# Kidney cortex metabolites in TRACK mice on vitamin A-deficient versus control diet

TRACK mice express a stabilized, constitutively active HIF-1α in the renal proximal tubule and serve as a model of clear cell renal carcinoma. Males were fed either a vitamin A-deficient or a vitamin A-sufficient diet for 24 weeks from weaning. Polar metabolites from kidney cortex were then compared.

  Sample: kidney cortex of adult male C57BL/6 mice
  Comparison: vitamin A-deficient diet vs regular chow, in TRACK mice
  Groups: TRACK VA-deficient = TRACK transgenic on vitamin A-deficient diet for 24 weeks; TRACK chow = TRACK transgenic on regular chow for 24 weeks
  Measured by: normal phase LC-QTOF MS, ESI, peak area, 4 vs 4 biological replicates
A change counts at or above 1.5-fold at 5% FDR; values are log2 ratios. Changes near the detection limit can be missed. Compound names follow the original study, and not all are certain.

Of 277 compounds tested, none was higher and 1 lower in “TRACK VA-deficient” than in “TRACK chow”.

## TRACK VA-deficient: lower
Stachyose: -3.6.

Stachyose falls about 12-fold on the deficient diet. It is a plant oligosaccharide, so its drop probably reflects the ingredients of the diets and not vitamin A status itself.